== 5-Hydroxyindoleacetic acid ==

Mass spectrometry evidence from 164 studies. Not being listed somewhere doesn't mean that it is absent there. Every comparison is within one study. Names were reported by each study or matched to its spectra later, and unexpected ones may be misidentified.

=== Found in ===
blood plasma (Homo sapiens) — 25 studies
urine (Homo sapiens) — 14 studies
blood serum (Mus musculus) — 14 studies
blood serum (Homo sapiens) — 12 studies
feces (Mus musculus) — 8 studies
blood plasma (Mus musculus) — 8 studies
liver (Mus musculus) — 8 studies
lung (Mus musculus) — 6 studies
kidney (Mus musculus) — 5 studies
left ventricle (Homo sapiens) — 4 studies
brain (Mus musculus) — 4 studies
cecal contents (Mus musculus) — 4 studies
blood plasma (Rattus norvegicus) — 4 studies
feces (Homo sapiens) — 3 studies
breast cancer cell lines (Homo sapiens) — 2 studies
kidney cancer cell lines (Homo sapiens) — 2 studies
liver cancer cell lines (Homo sapiens) — 2 studies
prostate cancer cell lines (Homo sapiens) — 2 studies
red blood cells (Homo sapiens) — 2 studies
K562 cells (Homo sapiens) — 2 studies
blood (Homo sapiens) — 2 studies
right ventricle (Homo sapiens) — 2 studies
cerebrospinal fluid (Homo sapiens) — 2 studies
hippocampus (Mus musculus) — 2 studies
feces (microbial community with Homo sapiens) — 2 studies
feces (microbial community with Mus musculus) — 2 studies
eggs (Aedes albopictus) — 1 study
whole animal (Aphaenogaster picea) — 1 study
blood serum (Canis lupus familiaris) — 1 study
blood plasma (Canis lupus familiaris) — 1 study
blood plasma (Capra hircus) — 1 study
milk (Capra hircus) — 1 study
fruit (Eriobotrya japonica) — 1 study
autonomic ganglia cancer cell lines (Homo sapiens) — 1 study
biliary tract cancer cell lines (Homo sapiens) — 1 study
bone cancer cell lines (Homo sapiens) — 1 study
central nervous system cancer cell lines (Homo sapiens) — 1 study
endometrium cancer cell lines (Homo sapiens) — 1 study
haematopoietic and lymphoid cancer cell lines (Homo sapiens) — 1 study
large intestine cancer cell lines (Homo sapiens) — 1 study
lung cancer cell lines (Homo sapiens) — 1 study
esophagus cancer cell lines (Homo sapiens) — 1 study
ovary cancer cell lines (Homo sapiens) — 1 study
pancreas cancer cell lines (Homo sapiens) — 1 study
pleura cancer cell lines (Homo sapiens) — 1 study
salivary gland cancer cell lines (Homo sapiens) — 1 study
skin cancer cell lines (Homo sapiens) — 1 study
soft tissue cancer cell lines (Homo sapiens) — 1 study
stomach cancer cell lines (Homo sapiens) — 1 study
thyroid cancer cells (Homo sapiens) — 1 study
upper aerodigestive tract cancer cell lines (Homo sapiens) — 1 study
urinary tract cancer cells (Homo sapiens) — 1 study
pancreas (Homo sapiens) — 1 study
pluripotent stem cells (Homo sapiens) — 1 study
induced neurons (Homo sapiens) — 1 study
prostate (Homo sapiens) — 1 study
HT-29 cells (Homo sapiens) — 1 study
B-cell ALL cell lines (Homo sapiens) — 1 study
B-cell lymphoma cell lines (Homo sapiens) — 1 study
CML cell lines (Homo sapiens) — 1 study
Ewing sarcoma cell lines (Homo sapiens) — 1 study
T-cell ALL cell lines (Homo sapiens) — 1 study
T-cell lymphoma cell lines (Homo sapiens) — 1 study
bile duct cancer cell lines (Homo sapiens) — 1 study
chondrosarcoma cell lines (Homo sapiens) — 1 study
colorectal cancer cell lines (Homo sapiens) — 1 study
endometrial cancer cell lines (Homo sapiens) — 1 study
esophageal cancer cell lines (Homo sapiens) — 1 study
giant cell tumor cells (Homo sapiens) — 1 study
glioma cells (Homo sapiens) — 1 study
NSCLC cell lines (Homo sapiens) — 1 study
Burkitt lymphoma cell lines (Homo sapiens) — 1 study
diffuse large B-cell lymphoma cell lines (Homo sapiens) — 1 study
Hodgkin lymphoma cell lines (Homo sapiens) — 1 study
medulloblastoma cell lines (Homo sapiens) — 1 study
melanoma cell lines (Homo sapiens) — 1 study
mesothelioma cell lines (Homo sapiens) — 1 study
neuroblastoma cell lines (Homo sapiens) — 1 study
osteosarcoma cell lines (Homo sapiens) — 1 study
ovarian cancer cell lines (Homo sapiens) — 1 study
pancreatic cancer cell lines (Homo sapiens) — 1 study
blood serum (Homo sapiens with Plasmodium falciparum) — 1 study
fibroblasts (Homo sapiens) — 1 study
OVCAR-8 cells (Homo sapiens) — 1 study
NCI/ADR-RES cells (Homo sapiens) — 1 study
MCF7 cells (Homo sapiens) — 1 study
saliva (Homo sapiens) — 1 study
amniotic fluid (Homo sapiens) — 1 study
glioblastoma cells (Homo sapiens) — 1 study
BT-549 cells (Homo sapiens) — 1 study
A375 cells (Homo sapiens) — 1 study
A375-VR cells (Homo sapiens) — 1 study
right atrium (Homo sapiens) — 1 study
liver (Macaca fascicularis) — 1 study
hepatic portal vein serum (Macaca fascicularis) — 1 study
blood plasma (Macaca mulatta) — 1 study
cecal contents (Mesocricetus auratus) — 1 study
gut (Mus musculus) — 1 study
hindbrain (Mus musculus) — 1 study
feces (Mus musculus with Bacteroides acidifaciens) — 1 study
feces (Mus musculus with Clostridia) — 1 study
feces (Mus musculus with Escherichia coli) — 1 study
placenta (Mus musculus) — 1 study
hypothalamus (Mus musculus) — 1 study
nucleus accumbens (Mus musculus) — 1 study
cecal contents (Mus musculus with Clostridium sporogenes) — 1 study
feces (Mus musculus with Clostridium sporogenes) — 1 study
urine (Mus musculus) — 1 study
skeletal muscle (Mus musculus) — 1 study
soft tissue sarcoma (Mus musculus) — 1 study
cecal contents (Mus musculus with Anaerostipes sp.) — 1 study
cecal contents (Mus musculus with Citrobacter portucalensis) — 1 study
feces (Mus musculus with Anaerostipes sp.) — 1 study
feces (Mus musculus with Citrobacter portucalensis) — 1 study
blood serum (Mus musculus with Anaerostipes sp.) — 1 study
blood serum (Mus musculus with Citrobacter portucalensis) — 1 study
urine (Mus musculus with Citrobacter portucalensis) — 1 study
blood plasma (Mus musculus with Plasmodium chabaudi) — 1 study
peritoneal macrophages (Mus musculus) — 1 study
red blood cells (Mus musculus) — 1 study
duodenum (Mus musculus) — 1 study
skeletal muscle (tibialis anterior) (Mus musculus) — 1 study
skeletal muscle (upper arm) (Mus musculus) — 1 study
cecum (Mus musculus) — 1 study
Fh1fl/fl cells (Mus musculus) — 1 study
Fh1-/- cells (Mus musculus) — 1 study
mesenchymal stem cells (Mus musculus) — 1 study
tumor-associated myeloid cells (Mus musculus) — 1 study
choroid plexus (Mus musculus) — 1 study
dorsal root ganglion (Mus musculus) — 1 study
colon contents (Mus musculus) — 1 study
small intestine (Mus musculus) — 1 study
colon mucosa (Mus musculus) — 1 study
bladder (Mus musculus) — 1 study
cortex (Mus musculus) — 1 study
heart (Mus musculus) — 1 study
stomach contents (Mus musculus) — 1 study
proximal small intestine contents (Mus musculus) — 1 study
mid small intestine contents (Mus musculus) — 1 study
spleen (Mus musculus) — 1 study
extensor digitorum longus muscle (Mus musculus) — 1 study
soleus muscle (Mus musculus) — 1 study
3T3-L1 cells (Mus musculus) — 1 study
colon (Mus musculus) — 1 study
cultured cells (Phaeodactylum tricornutum) — 1 study
liver (Rattus norvegicus) — 1 study
hippocampus (Rattus norvegicus) — 1 study
right ventricle (Rattus norvegicus) — 1 study
esophageal epithelium (Rattus norvegicus) — 1 study
lung (Rattus norvegicus) — 1 study
cerebrospinal fluid (Rattus norvegicus) — 1 study
cerebral cortex (Rattus norvegicus) — 1 study
blood plasma (Tamiasciurus hudsonicus) — 1 study
flag leaf (Triticum aestivum) — 1 study
gut (microbial community with Mus musculus) — 1 study
small intestine contents (microbial community with Mus musculus) — 1 study
cecal contents (microbial community with Mus musculus) — 1 study

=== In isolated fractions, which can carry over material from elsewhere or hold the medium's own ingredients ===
BeWo cells, culture medium (Homo sapiens) — 1 study
induced neural stem cells, culture medium (Homo sapiens) — 1 study
BT-549 cells, culture medium (Homo sapiens) — 1 study
MDA-MB-231 cells, culture medium (Homo sapiens) — 1 study
culture medium (Homo sapiens) — 1 study
SUM159PT cells, culture medium (Homo sapiens) — 1 study
mesenchymal stem cells, cytosol (Mus musculus) — 1 study
mesenchymal stem cells, mitochondria (Mus musculus) — 1 study
culture medium (Mus musculus) — 1 study
reactor water, culture medium (microbial community) — 1 study

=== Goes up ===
maple syrup urine disease vs healthy control [whole blood of human donors]: 3.1× (n=3)
antibiotic cocktail vs normal drinking water, both exposed to air [serum of adult male C57BL/6J mice]: 1.6× (n=7)
8% hypoxia for 2 days vs normoxia [serum of mice]: 2.1× (n=8)
24-month-old vs 3-month-old [brain of female C57BL/6NCrl mice]: 1.9× (n=7)
fiber-rich diet vs fiber-free diet [cecal contents of specific-pathogen-free female BALB/c mice]: quantified only in Fiber-rich (n=4)
fiber-rich vs fiber-free diet, both germ-free [cecal contents of germ-free BALB/c mice]: 3× (n=4)
fiber-rich vs fiber-free diet, both colonized with 14SM [cecal contents of BALB/c mice colonized with a 14-member synthetic human gut microbiota]: 32× (n=4)
14SM colonization vs germ-free, both on fiber-rich diet [cecal contents of BALB/c mice colonized with a 14-member synthetic human gut microbiota vs cecal contents of germ-free BALB/c mice]: 9× (n=4)
post-stroke depression model vs sham operation [brain cortex of rats]: 1.7× (n=6)
12 days vs 0 days after inoculation [spent medium from axenic Phaeodactylum tricornutum cultures]: 46× (n=4)
amoxicillin vs vehicle [luminal contents of the distal small intestine of C57BL/6 mice]: 3× (n=6)
Bacteroides acidifaciens colonization vs germ-free [feces of germ-free C57BL/6 mice]: 3.6× (n=4)
Clostridia consortium colonization vs germ-free [feces of germ-free C57BL/6 mice]: 5.6× (n=4)
progressive multiple sclerosis vs age-matched control [conditioned culture medium of human directly induced neural stem cells derived from fibroblasts]: 2.1× (n=3)
iron dextran infusion vs saline infusion, without irradiation [liver of adult mice]: 3.1× (n=4)
chemoresistant NCI/ADR-RES vs chemosensitive parental OVCAR-8 cells [human NCI/ADR-RES cancer cells vs human OVCAR-8 ovarian cancer cells]: 1.8× (n=4)
TDO2 overexpression vs empty vector [conditioned culture medium of human SUM159PT breast cancer cells]: 4.6× (n=3)

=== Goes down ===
MDI differentiation day 2 vs undifferentiated [mouse 3T3-L1 cells]: 12× (n=3)
MDI differentiation day 4 vs undifferentiated [mouse 3T3-L1 cells]: 3× (n=3)
MDI differentiation day 8 vs undifferentiated [mouse 3T3-L1 cells]: 6.3× (n=3)
ketogenic diet vs standard diet [blood plasma of AOM/DSS colorectal cancer model mice with a humanized gut microbiome]: 1.6× (n=7)
30% caloric restriction vs ad libitum diet, SIV infected after 11 months of antiretroviral therapy [plasma of adult rhesus macaques]: 1.7× (n=6)
intestinal epithelium-specific TIGAR knockout vs wild type, both with DSS [colon tissue of TIGAR-floxed mice]: 2.9× (n=3)
1 µM AT-0174 vs DMSO, attached culture [conditioned culture medium of human MDA-MB-453 cells grown attached]: 1.6× (n=3)
10 µM AT-0174 vs DMSO, attached culture [conditioned culture medium of human MDA-MB-453 cells grown attached]: 1.7× (n=3)
10 µM AT-0174 vs DMSO, suspension culture [conditioned culture medium of human MDA-MB-453 cells grown in forced suspension]: 2.3× (n=3)
Escherichia coli colonization vs germ-free [feces of germ-free C57BL/6 mice]: 1.8× (n=3)
11 Gy irradiation vs not irradiated, both after saline infusion [stool of mice]: 4.5× (n=4)
11 Gy irradiation vs not irradiated, both after iron dextran infusion [stool of mice]: 8.7× (n=5)
high-cellulose purified diet with 8% inulin vs low-fiber purified diet, both with anti-PD-1 [feces of female C57BL/6J mice bearing subcutaneous tumors]: 1.9× (n=6)
5 days low serum vs standard culture, patient fibroblasts [cultured human fibroblasts from patients]: 2.4× (n=7)
5 days low serum vs standard culture, control fibroblasts [cultured human fibroblasts from patients]: 3.6× (n=7)
high temperature vs control temperature, 10 days [flag leaves of stay-green bread wheat genotype]: 2.1× (n=6)
10 µM 680C91 vs DMSO, 24 h, suspension [human MDA-MB-453 breast cancer cells cultured with 13C11-tryptophan]: 7.5× (n=3)
10 µM 680C91 vs DMSO, 48 h, suspension [human MDA-MB-453 breast cancer cells cultured with 13C11-tryptophan]: 8.8× (n=3)
TNFα + IL1β vs vehicle, 48 h, attached [human MDA-MB-453 breast cancer cells cultured with 13C11-tryptophan]: 3.6× (n=3)
hypoxia vs normoxia [bone marrow mesenchymal stem cells from mouse, commercially obtained, cultured]: 1.8× (n=4)
hypoxia vs normoxia [cytosolic fraction of mouse bone marrow mesenchymal stem cells, cultured]: quantified only in normoxia (n=4)
hypoxia vs normoxia [mitochondrial fraction of mouse bone marrow mesenchymal stem cells, cultured]: 1.7× (n=4)
conventional microbiota vs germ-free [urine of adult male Swiss Webster mice]: 1.9× (n=3)